Title: Serum sphingomyelins and ceramides in human sepsis-induced indirect ARDS compared with healthy adults

Serum was drawn within 48 hours of intensive care admission from adults with indirect (extrapulmonary) acute respiratory distress syndrome caused by non-pneumonia sepsis. It was compared with serum from healthy screening-centre visitors. Ceramides are bioactive sphingolipids that can be generated from sphingomyelin and are linked to inflammation and cell death.

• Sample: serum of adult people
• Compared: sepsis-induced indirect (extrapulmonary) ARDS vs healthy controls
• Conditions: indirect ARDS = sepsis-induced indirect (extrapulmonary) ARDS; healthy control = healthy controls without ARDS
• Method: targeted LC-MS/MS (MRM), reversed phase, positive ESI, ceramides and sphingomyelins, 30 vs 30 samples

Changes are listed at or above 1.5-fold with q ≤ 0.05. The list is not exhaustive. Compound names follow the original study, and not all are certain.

Of 12 compounds tested, 1 was higher and 4 lower in “indirect ARDS” than in “healthy control”.

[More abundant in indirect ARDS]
Name	Factor	Same direction in	q
Cer 18:1;O2/16:0	1.9-fold	29/30	1e-11

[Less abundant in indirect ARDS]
Molecule	Factor	Same direction in	q
SM 18:1;O2/24:0	2.6-fold	30/30	4e-11
SM 18:1;O2/18:1	2.6-fold	28/30	1e-10
Cer 18:1;O2/24:0	2.6-fold	30/30	2e-10
SM 18:1;O2/18:0	2-fold	29/30	2e-10

The long-chain Cer 18:1;O2/16:0 rises 1.9-fold, whereas the very-long-chain Cer 18:1;O2/24:0 and SM 18:1;O2/24:0 fall about 2.6-fold. Because the controls were healthy people rather than septic patients, these changes mix effects of sepsis and of ARDS.